# Tudor and KH domain containing (TDRKH) in Bos taurus [F1MUI1]

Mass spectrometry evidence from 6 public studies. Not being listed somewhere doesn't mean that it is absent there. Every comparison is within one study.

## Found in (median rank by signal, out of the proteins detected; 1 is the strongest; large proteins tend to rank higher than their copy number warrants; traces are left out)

- oocytes | no. 150 of 700 (2 studies, 130 to 170)
- 4-6 cell embryo | no. 250 of 1600 (1 study)
- embryo | no. 270 of 1700 (1 study)
- 8-12 cell embryo | no. 370 of 1600 (1 study)
- arcuate nucleus | no. 1600 of 4300 (1 study)
- testis | no. 2500 of 4400 (1 study)